# Polar metabolites in wild-type mouse plasma (Mus musculus), HILIC panel

EDTA plasma was taken by cardiac puncture from unstressed adult male wild-type mice, the controls in a study of the mdx model of Duchenne muscular dystrophy. A targeted panel of polar, stress-related metabolites was measured by HILIC LC-MS in negative ion mode.

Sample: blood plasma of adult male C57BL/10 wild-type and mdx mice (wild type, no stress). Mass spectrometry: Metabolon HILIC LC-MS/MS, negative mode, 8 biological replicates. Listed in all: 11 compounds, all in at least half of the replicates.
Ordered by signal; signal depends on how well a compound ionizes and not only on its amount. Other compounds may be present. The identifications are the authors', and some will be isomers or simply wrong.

metabolite	detected_in
Lactic acid	8/8
Glucose	8/8
3-Hydroxybutyric acid	8/8
Uric acid	8/8
3-Methyl-2-oxobutanoic acid	8/8
Sphingosine 1-phosphate	8/8
2-Aminoadipic acid	8/8
Hypotaurine	8/8
Cystine	8/8
2-Oxobutyric acid	5/8
Ascorbic acid 2-sulfate	8/8

Lactate and glucose lead, followed by the ketone body 3-hydroxybutyrate and urate. The blood was held at room temperature for 15 minutes before centrifugation, and glycolysis in blood cells during that time can raise lactate and lower glucose.